DIP2B, DIP2 disco-interacting protein 2 homolog B (Drosophila), Equus caballus

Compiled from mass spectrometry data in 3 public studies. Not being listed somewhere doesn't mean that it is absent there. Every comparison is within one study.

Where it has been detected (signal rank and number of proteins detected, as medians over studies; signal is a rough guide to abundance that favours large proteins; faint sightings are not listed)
• right atrium  #2100 of 4800 (1 study)
• right ventricle  #2400 of 4600 (1 study)
• myofibroblasts  #2100 of 3200 (1 study)
• left ventricle  #2500 of 4500 (1 study)
• left atrium  #2500 of 4500 (1 study)
• deep digital flexor tendon  #2500 of 3900 (1 study)
• superficial digital flexor tendon  #3100 of 4600 (1 study)